# Apex2 (DNA-(apurinic or apyrimidinic site) endonuclease 2) in Mus musculus

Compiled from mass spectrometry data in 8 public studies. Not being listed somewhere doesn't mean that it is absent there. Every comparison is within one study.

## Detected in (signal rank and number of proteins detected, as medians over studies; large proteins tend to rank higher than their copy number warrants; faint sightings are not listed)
* CD8+ T cells: #3500 of 7300 (2 studies, 2700 to 4300)
* IMG microglial cells: #4800 of 8300 (1 study)
* embryonic stem cells: #4700 of 7300 (2 studies, 3800 to 5700)

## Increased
* primary B cells from mouse lymph nodes; activated vs naive: quantified only in Activated control (n=3)
* CD8+ T cells from wild-type mice; CD3/CD28 stimulation for 48 h vs not stimulated, Foxk1 knockout: quantified only in KO 48 h (n=4)

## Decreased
* splenic CD23+ B cells from mice, purified and stimulated in vitro; TLR9 ligand added vs none, in wild-type B cells stimulated with anti-IgM and anti-CD40: 1.6× (n=4)
* splenic CD23+ B cells from mice, purified and stimulated in vitro; TLR9 ligand added vs none, in Rock1 knockout B cells stimulated with anti-IgM and anti-CD40: 1.4× (n=4)
* mouse embryonic fibroblasts with wild-type eIF2α (S/S); 200 nM halofuginone (5 h) vs untreated, in eIF2α S/S cells: 1.4× (n=2)
* mouse embryonic fibroblasts with non-phosphorylatable eIF2α (S51A, A/A); 200 nM halofuginone (5 h) vs untreated, in eIF2α A/A cells: 1.3× (n=2)